**Pseudomonas aeruginosa PA14_01540 (Lipoprotein)**

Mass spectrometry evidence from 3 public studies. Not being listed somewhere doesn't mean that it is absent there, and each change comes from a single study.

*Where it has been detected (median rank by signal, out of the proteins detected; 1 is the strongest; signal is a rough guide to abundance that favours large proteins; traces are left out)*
cultured cells — rank 1600 of 2500 (2 studies, 1600 to 1700)

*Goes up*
Pseudomonas aeruginosa UCBPP-PA14 cells in MOPS minimal medium; nutrient-replete growth vs 48 h nitrogen starvation: 6.1× (n=4)

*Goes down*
Pseudomonas aeruginosa PA14 cells grown in metal-replete chemically defined medium; 10 µM calprotectin vs untreated: 3.7× (n=5)
Pseudomonas aeruginosa UCBPP-PA14 cells in MOPS minimal medium; 24 h carbon starvation (after nitrogen starvation) vs 48 h nitrogen starvation: 2× (n=4)